Homo sapiens KLHL29, Kelch-like protein 29 [Q96CT2]

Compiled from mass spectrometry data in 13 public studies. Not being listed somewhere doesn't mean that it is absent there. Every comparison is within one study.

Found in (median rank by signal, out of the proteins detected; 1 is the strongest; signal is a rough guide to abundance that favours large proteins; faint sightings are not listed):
DAOY cells	#3700 of 7000 (1 study)
HFFF-TERT fibroblasts	#4600 of 7000 (1 study)
D283 Med cells	#5500 of 9600 (1 study)
Merkel cell carcinoma xenograft tumor (Homo sapiens with Mus musculus)	#6000 of 11000 (1 study)
SH-SY5Y cells	#5300 of 8400 (1 study)
PSN1 cells	#6000 of 8900 (1 study)

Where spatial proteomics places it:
nucleus	U2OS cells, NCI-H1568 cells, NCI-H1975 cells

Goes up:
Inflachromene (5 days) vs untreated — proliferative early-passage human IMR90 lung fibroblasts — quantified only in Inflachromene (n=3)
day 1 vs day 0 of neuronal differentiation — H9 human embryonic stem cells differentiating into induced neurons by NGN2 induction — 2.2× (n=2)
day 2 vs day 0 of neuronal differentiation — H9 human embryonic stem cells differentiating into induced neurons by NGN2 induction — 6.1× (n=2)
day 4 vs day 0 of neuronal differentiation — H9 human embryonic stem cells differentiating into induced neurons by NGN2 induction — 4.8× (n=2)
day 6 vs day 0 of neuronal differentiation — H9 human embryonic stem cells differentiating into induced neurons by NGN2 induction — 3.8× (n=2); this study has 3 more such comparisons
day 7 of neuronal induction vs undifferentiated iPSCs — human iPSC-derived cells carrying doxycycline-inducible NGN2, cultured feeder-free — quantified only in Day 7 neurons (n=3)
day 90 vs day 60 — intact dorsal forebrain-enriched telencephalic organoids grown from human H9 embryonic stem cells — 1.5× (n=3)

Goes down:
10 µM TBBPS vs DMSO (8 days) — in vitro differentiated human SGBS adipocytes — 2.5× (n=4)
differentiation for 10 days vs undifferentiated, wild type — human SH-SY5Y neuroblastoma cells — 3.3× (n=3)